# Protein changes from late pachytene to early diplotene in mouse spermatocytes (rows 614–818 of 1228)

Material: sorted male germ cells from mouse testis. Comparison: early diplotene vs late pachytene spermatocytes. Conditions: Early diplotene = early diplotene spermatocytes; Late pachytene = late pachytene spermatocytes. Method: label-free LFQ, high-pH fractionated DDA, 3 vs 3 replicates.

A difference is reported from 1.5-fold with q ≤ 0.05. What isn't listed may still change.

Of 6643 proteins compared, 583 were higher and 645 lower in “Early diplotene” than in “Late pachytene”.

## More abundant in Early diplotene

| Symbol | Description | Fold | Replicates agreeing |
| --- | --- | --- | --- |
| Abca17 | ATP-binding cassette sub-family A member 17 | 2.1x | 2/2 |
| Liat1 | Protein LIAT1 | 2.1x | 3/3 |
| Hmbox1 | Homeobox-containing protein 1 | 2.1x | 3/3 |
| Ktn1 | Kinectin | 2.1x | 3/3 |
| Ppp1r9b | Neurabin-2 | 2.1x | 3/3 |
| Rnf167 | E3 ubiquitin-protein ligase RNF167 | 2.1x | 3/3 |
| Tprg1l | Tumor protein p63-regulated gene 1-like protein | 2.1x | 3/3 |
| Itga1 | Integrin alpha-1 | 2.1x | 3/3 |
| Aldh1l1 | Cytosolic 10-formyltetrahydrofolate dehydrogenase | 2.1x | 3/3 |
| Frmd8 | FERM domain-containing protein 8 | 2.1x | 3/3 |
| Fbxw5 | F-box/WD repeat-containing protein 5 | 2.1x | 3/3 |
| Nlrp9c | NACHT, LRR and PYD domains-containing protein 9C | 2.1x | 3/3 |
| Dmrtb1 | Doublesex- and mab-3-related transcription factor B1 | 2.1x | 3/3 |
| Ptpn20 | Tyrosine-protein phosphatase non-receptor type 20 | 2.1x | 3/3 |
| Bphl | Serine hydrolase BPHL | 2x | 3/3 |
| Myo18a | Unconventional myosin-XVIIIa | 2x | 3/3 |
| Hmga1 | High mobility group protein HMG-I/HMG-Y | 2x | 3/3 |
| Rbm34 | RNA-binding protein 34 | 2x | 3/3 |
| Gm11992 | Uncharacterized protein C7orf57 homolog | 2x | 3/3 |
| Znf385a | Zinc finger protein 385A | 2x | 3/3 |
| Tmem186 | Transmembrane protein 186 | 2x | 3/3 |
| Crat | Carnitine O-acetyltransferase | 2x | 3/3 |
| Sphkap | A-kinase anchor protein SPHKAP | 2x | 3/3 |
| Snx14 | Sorting nexin-14 | 2x | 3/3 |
| Mink1 | Misshapen-like kinase 1 | 2x | 3/3 |
| Entpd4 | Ectonucleoside triphosphate diphosphohydrolase 4 | 2x | 3/3 |
| Uqcc1 | Ubiquinol-cytochrome c reductase complex assembly factor 1 | 2x | 3/3 |
| Ptpn9 | Tyrosine-protein phosphatase non-receptor type 9 | 2x | 3/3 |
| Cops9 | COP9 signalosome complex subunit 9 | 2x | 3/3 |
| Ak3 | GTP:AMP phosphotransferase AK3, mitochondrial | 2x | 3/3 |
| Uxs1 | UDP-glucuronic acid decarboxylase 1 | 2x | 3/3 |
| Poc5 | Centrosomal protein POC5 | 2x | 3/3 |
| Cabcoco1 | Ciliary-associated calcium-binding coiled-coil protein 1 | 2x | 3/3 |
| Ldhb | L-lactate dehydrogenase B chain | 2x | 3/3 |
| Ntpcr | Cancer-related nucleoside-triphosphatase homolog | 2x | 3/3 |
| Skp2 | S-phase kinase-associated protein 2 | 2x | 3/3 |
| Arl1 | ADP-ribosylation factor-like protein 1 | 2x | 3/3 |
| Spag8 | Sperm-associated antigen 8 | 2x | 3/3 |
| Mycbp | c-Myc-binding protein | 2x | 3/3 |
| Cd320 | CD320 antigen | 2x | 3/3 |
| Dnali1 | Axonemal dynein light intermediate polypeptide 1 | 2x | 3/3 |
| Nup210l | Nuclear pore membrane glycoprotein 210-like | 1.9x | 3/3 |
| Snx25 | Sorting nexin-25 | 1.9x | 3/3 |
| Dnajb13 | DnaJ homolog subfamily B member 13 | 1.9x | 3/3 |
| Zfp91 | E3 ubiquitin-protein ligase ZFP91 | 1.9x | 3/3 |
| Sephs2 | Selenide, water dikinase 2 | 1.9x | 3/3 |
| Mycbpap | MYCBP-associated protein | 1.9x | 3/3 |
| Iqcg | Dynein regulatory complex protein 9 | 1.9x | 3/3 |
| Cdkn2d | Cyclin-dependent kinase 4 inhibitor D | 1.9x | 3/3 |
| Rps26 | Small ribosomal subunit protein eS26 | 1.9x | 3/3 |
| Nudt18 | 8-oxo-dGDP phosphatase NUDT18 | 1.9x | 3/3 |
| Prkaca | cAMP-dependent protein kinase catalytic subunit alpha | 1.9x | 3/3 |
| Znhit2 | Zinc finger HIT domain-containing protein 2 | 1.9x | 3/3 |
| Catsperb | Cation channel sperm-associated auxiliary subunit beta | 1.9x | 3/3 |
| Baz1a | Bromodomain adjacent to zinc finger domain protein 1A | 1.9x | 3/3 |
| Mis18bp1 | Mis18-binding protein 1 | 1.9x | 3/3 |
| Exog | Nuclease EXOG, mitochondrial | 1.9x | 3/3 |
| Lmf2 | Lipase maturation factor 2 | 1.9x | 3/3 |
| Sel1l2 | Protein sel-1 homolog 2 | 1.9x | 3/3 |
| Q9D937 | Uncharacterized protein C11orf98 homolog | 1.9x | 3/3 |
| Q9CWU4 | UPF0690 protein C1orf52 homolog | 1.9x | 3/3 |
| Hdhd5 | Haloacid dehalogenase-like hydrolase domain-containing 5 | 1.9x | 3/3 |
| Slc22a16 | Solute carrier family 22 member 16 | 1.9x | 3/3 |
| Cfap69 | Cilia- and flagella-associated protein 69 | 1.9x | 3/3 |
| Pycr3 | Pyrroline-5-carboxylate reductase 3 | 1.9x | 3/3 |
| Lrrc8d | Volume-regulated anion channel subunit LRRC8D | 1.9x | 2/2 |
| Ttc12 | Tetratricopeptide repeat protein 12 | 1.9x | 3/3 |
| Ckap4 | Cytoskeleton-associated protein 4 | 1.9x | 3/3 |
| Lpgat1 | Acyl-CoA:lysophosphatidylglycerol acyltransferase 1 | 1.9x | 3/3 |
| Drc1 | Dynein regulatory complex protein 1 | 1.9x | 3/3 |
| Borcs6 | BLOC-1-related complex subunit 6 | 1.9x | 3/3 |
| Casp8ap2 | CASP8-associated protein 2 | 1.9x | 3/3 |
| Aldh1a1 | Aldehyde dehydrogenase 1A1 | 1.9x | 3/3 |
| Mff | Mitochondrial fission factor | 1.9x | 3/3 |
| Orc6 | Origin recognition complex subunit 6 | 1.9x | 3/3 |
| Mrps24 | Small ribosomal subunit protein uS3m | 1.9x | 3/3 |
| Cct6b | T-complex protein 1 subunit zeta-2 | 1.9x | 3/3 |
| Scap | Sterol regulatory element-binding protein cleavage-activating protein | 1.9x | 3/3 |
| Zbbx | Zinc finger B-box domain-containing protein 1 | 1.8x | 3/3 |
| Dnah12 | Dynein axonemal heavy chain 12 | 1.8x | 3/3 |
| Ppp2r2d | Serine/threonine-protein phosphatase 2A 55 kDa regulatory subunit B delta isoform | 1.8x | 2/2 |
| Znf574 | Zinc finger protein 574 | 1.8x | 3/3 |
| Sco2 | Protein SCO2 homolog, mitochondrial | 1.8x | 3/3 |
| Dcxr | L-xylulose reductase | 1.8x | 2/2 |
| Rbis | Ribosomal biogenesis factor | 1.8x | 3/3 |
| Mtfp1 | Mitochondrial fission process protein 1 | 1.8x | 3/3 |
| Sft2d3 | Vesicle transport protein SFT2C | 1.8x | 3/3 |
| Cdca8 | Borealin | 1.8x | 3/3 |
| Tmsb10 | Thymosin beta-10 | 1.8x | 3/3 |
| Atp5mk | ATP synthase F(0) complex subunit k, mitochondrial | 1.8x | 3/3 |
| Gk | Glycerol kinase | 1.8x | 3/3 |
| Pnldc1 | Poly(A)-specific ribonuclease PNLDC1 | 1.8x | 3/3 |
| Supt20h | Transcription factor SPT20 homolog | 1.8x | 3/3 |
| Brsk1 | Serine/threonine-protein kinase BRSK1 | 1.8x | 3/3 |
| B1ARW8 | Uncharacterized protein C1orf122 homolog | 1.8x | 3/3 |
| Dnah3 | Dynein axonemal heavy chain 3 | 1.8x | 3/3 |
| Pip4k2b | Phosphatidylinositol 5-phosphate 4-kinase type-2 beta | 1.8x | 3/3 |
| Man2a2 | Alpha-mannosidase 2x | 1.8x | 3/3 |
| Dnah1 | Dynein axonemal heavy chain 1 | 1.8x | 3/3 |
| Slc25a5 | ADP/ATP translocase 2 | 1.8x | 3/3 |
| Shcbp1l | Testicular spindle-associated protein SHCBP1L | 1.8x | 3/3 |
| Usp46/Usp12 | Ubiquitin carboxyl-terminal hydrolase 46 | 1.8x | 3/3 |
| Cirbp | Cold-inducible RNA-binding protein | 1.8x | 3/3 |

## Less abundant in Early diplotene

| Gene name | Protein | Fold | Replicates agreeing |
| --- | --- | --- | --- |
| Id4 | DNA-binding protein inhibitor ID-4 | 2x | 3/3 |
| Ube2g1 | Ubiquitin-conjugating enzyme E2 G1 | 2x | 3/3 |
| Med6 | Mediator of RNA polymerase II transcription subunit 6 | 2x | 3/3 |
| Hmces | Abasic site processing protein HMCES | 2x | 3/3 |
| Wrnip1 | ATPase WRNIP1 | 2x | 3/3 |
| Dag1 | Dystroglycan 1 | 2x | 3/3 |
| Nufip1 | FMR1-interacting protein NUFIP1 | 2x | 3/3 |
| Terb2 | Telomere repeats-binding bouquet formation protein 2 | 2x | 3/3 |
| Noc4l | Nucleolar complex protein 4 homolog | 2x | 3/3 |
| Gnai3 | Guanine nucleotide-binding protein G(i) subunit alpha-3 | 2x | 3/3 |
| Myo1c | Unconventional myosin-Ic | 2x | 3/3 |
| Pdcd7 | Programmed cell death protein 7 | 2x | 3/3 |
| P4htm | Transmembrane prolyl 4-hydroxylase | 2x | 3/3 |
| Tex2 | Testis-expressed protein 2 | 2x | 3/3 |
| Ncaph | Condensin complex subunit 2 | 2x | 3/3 |
| Wdr3 | WD repeat-containing protein 3 | 2x | 3/3 |
| Sgpp1 | Sphingosine-1-phosphate phosphatase 1 | 1.9x | 3/3 |
| Cul4b | Cullin-4B | 1.9x | 3/3 |
| Rps12 | Small ribosomal subunit protein eS12 | 1.9x | 3/3 |
| Ddhd2 | Triacylglycerol hydrolase DDHD2 | 1.9x | 3/3 |
| Krr1 | KRR1 small subunit processome component homolog | 1.9x | 3/3 |
| Ag2 | Uncharacterized protein C11orf96 homolog | 1.9x | 3/3 |
| Ddx31 | ATP-dependent DNA helicase DDX31 | 1.9x | 3/3 |
| Ibtk | Inhibitor of Bruton tyrosine kinase | 1.9x | 3/3 |
| Surf2 | Surfeit locus protein 2 | 1.9x | 2/2 |
| Utp20 | Small subunit processome component 20 homolog | 1.9x | 3/3 |
| Atp11c | Phospholipid-transporting ATPase 11C | 1.9x | 3/3 |
| Tagln2 | Transgelin-2 | 1.9x | 3/3 |
| Cd34 | Hematopoietic progenitor cell antigen CD34 | 1.9x | 3/3 |
| Ltv1 | Protein LTV1 homolog | 1.9x | 3/3 |
| Washc5 | WASH complex subunit 5 | 1.9x | 3/3 |
| Fthl17e | Ferritin heavy polypeptide-like 17E | 1.9x | 3/3 |
| Emg1 | Ribosomal RNA small subunit methyltransferase NEP1 | 1.9x | 3/3 |
| Dazl | Deleted in azoospermia-like | 1.9x | 3/3 |
| Rnf138 | E3 ubiquitin-protein ligase RNF138 | 1.9x | 3/3 |
| Cox6b1 | Cytochrome c oxidase subunit 6B1 | 1.9x | 3/3 |
| Q5XFZ0 | UPF0711 protein C18orf21 homolog | 1.9x | 2/2 |
| Gnl3 | Guanine nucleotide-binding protein-like 3 | 1.9x | 3/3 |
| Mrpl58 | Large ribosomal subunit protein mL62 | 1.9x | 3/3 |
| Nsa2 | Ribosome biogenesis protein NSA2 homolog | 1.9x | 3/3 |
| S100pbp | S100P-binding protein | 1.9x | 3/3 |
| Gemin6 | Gem-associated protein 6 | 1.9x | 3/3 |
| Commd4 | COMM domain-containing protein 4 | 1.9x | 2/2 |
| Cant1 | Soluble calcium-activated nucleotidase 1 | 1.9x | 3/3 |
| Tsen54 | tRNA-splicing endonuclease subunit Sen54 | 1.9x | 3/3 |
| Rnf8 | E3 ubiquitin-protein ligase RNF8 | 1.9x | 3/3 |
| Ddx10 | Probable ATP-dependent RNA helicase DDX10 | 1.9x | 3/3 |
| Eif2ak4 | eIF-2-alpha kinase GCN2 | 1.9x | 3/3 |
| Eid2 | EP300-interacting inhibitor of differentiation 2 | 1.9x | 3/3 |
| Ftl1 | Ferritin light chain 1 | 1.9x | 3/3 |
| Gnb1 | Guanine nucleotide-binding protein G(I)/G(S)/G(T) subunit beta-1 | 1.9x | 3/3 |
| Elmo1 | Engulfment and cell motility protein 1 | 1.9x | 3/3 |
| Q3TEI4 | Uncharacterized protein C15orf39 homolog | 1.9x | 3/3 |
| Rock1 | Rho-associated protein kinase 1 | 1.9x | 3/3 |
| Znf706 | Zinc finger protein 706 | 1.9x | 3/3 |
| Atm | Serine-protein kinase ATM | 1.9x | 3/3 |
| Dus4l | tRNA-dihydrouridine(20a/20b) synthase [NAD(P)+]-like | 1.9x | 3/3 |
| Ankib1 | Ankyrin repeat and IBR domain-containing protein 1 | 1.9x | 3/3 |
| Chchd5 | Coiled-coil-helix-coiled-coil-helix domain-containing protein 5 | 1.9x | 3/3 |
| Thada | tRNA (32-2'-O)-methyltransferase regulator THADA | 1.9x | 3/3 |
| Sin3b | Paired amphipathic helix protein Sin3b | 1.9x | 3/3 |
| Taf1c | TATA box-binding protein-associated factor RNA polymerase I subunit C | 1.9x | 3/3 |
| Q8R092 | Protein C1orf43 homolog | 1.9x | 3/3 |
| Utp23 | rRNA-processing protein UTP23 homolog | 1.9x | 3/3 |
| Rpl7l1 | Large ribosomal subunit protein uL30-like 1 | 1.9x | 3/3 |
| Mnd1 | Meiotic nuclear division protein 1 homolog | 1.9x | 3/3 |
| Sik3 | Serine/threonine-protein kinase SIK3 | 1.8x | 3/3 |
| Timm8a1 | Mitochondrial import inner membrane translocase subunit Tim8 A | 1.8x | 3/3 |
| Gltp | Glycolipid transfer protein | 1.8x | 3/3 |
| Kif1c | Kinesin-like protein KIF1C | 1.8x | 3/3 |
| Cnot6l | CCR4-NOT transcription complex subunit 6-like | 1.8x | 3/3 |
| Ttc3 | E3 ubiquitin-protein ligase TTC3 | 1.8x | 3/3 |
| Minpp1 | Multiple inositol polyphosphate phosphatase 1 | 1.8x | 2/2 |
| Iqcb1 | IQ calmodulin-binding motif-containing protein 1 | 1.8x | 3/3 |
| Tle4 | Transducin-like enhancer protein 4 | 1.8x | 3/3 |
| Nudcd2 | NudC domain-containing protein 2 | 1.8x | 3/3 |
| Ndufaf3 | NADH dehydrogenase [ubiquinone] 1 alpha subcomplex assembly factor 3 | 1.8x | 3/3 |
| Steep1 | STING ER exit protein | 1.8x | 3/3 |
| Pam16 | Mitochondrial import inner membrane translocase subunit TIM16 | 1.8x | 3/3 |
| Znf771 | Zinc finger protein 771 | 1.8x | 3/3 |
| Arpc5 | Actin-related protein 2/3 complex subunit 5 | 1.8x | 3/3 |
| Anapc4 | Anaphase-promoting complex subunit 4 | 1.8x | 3/3 |
| Tbc1d10b | TBC1 domain family member 10B | 1.8x | 3/3 |
| Mlh1 | DNA mismatch repair protein Mlh1 | 1.8x | 3/3 |
| Nifk | MKI67 FHA domain-interacting nucleolar phosphoprotein | 1.8x | 3/3 |
| Kansl3 | KAT8 regulatory NSL complex subunit 3 | 1.8x | 3/3 |
| Naf1 | H/ACA ribonucleoprotein complex non-core subunit NAF1 | 1.8x | 3/3 |
| Gaa | Lysosomal alpha-glucosidase | 1.8x | 3/3 |
| Mecp2 | Methyl-CpG-binding protein 2 | 1.8x | 3/3 |
| Q8K039 | Uncharacterized protein KIAA1143 homolog | 1.8x | 3/3 |
| Npm3 | Nucleoplasmin-3 | 1.8x | 3/3 |
| Paxip1 | PAX-interacting protein 1 | 1.8x | 3/3 |
| Cdc123 | Translation initiation factor eIF2 assembly protein | 1.8x | 3/3 |
| Pepd | Xaa-Pro dipeptidase | 1.8x | 3/3 |
| Rad1 | Cell cycle checkpoint protein RAD1 | 1.8x | 3/3 |
| Prdx3 | Thioredoxin-dependent peroxide reductase, mitochondrial | 1.8x | 3/3 |
| Guf1 | Translation factor Guf1, mitochondrial | 1.8x | 3/3 |
| Hat1 | Histone acetyltransferase type B catalytic subunit | 1.8x | 3/3 |
| Gatad2b | Transcriptional repressor p66-beta | 1.8x | 3/3 |
| Fem1aa/Fem1al | Protein fem-1 homolog A-A | 1.8x | 3/3 |
| Nisch | Nischarin | 1.8x | 3/3 |
| Iho1 | Interactor of HORMAD1 protein 1 | 1.8x | 3/3 |